Xenopus laevis Microtubule-associated protein (map4.L)

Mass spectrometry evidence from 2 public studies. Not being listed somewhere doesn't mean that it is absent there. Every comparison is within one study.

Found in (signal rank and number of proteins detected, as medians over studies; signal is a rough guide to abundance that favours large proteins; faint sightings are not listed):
• oocytes — rank 1300 of 5100 (1 study)

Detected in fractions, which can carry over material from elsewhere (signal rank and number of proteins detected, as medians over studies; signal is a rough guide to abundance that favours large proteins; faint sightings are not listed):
• egg extract, sucrose gradient fraction — rank 480 of 2000 (1 study)

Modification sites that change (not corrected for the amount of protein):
• T739 phosphorylation (A0A8J0VMN7): Gwl depletion vs control antibody, 4 h after germinal vesicle breakdown — progesterone-matured Xenopus laevis oocytes injected with HA-TRIM21 mRNA — 11x higher (n=5)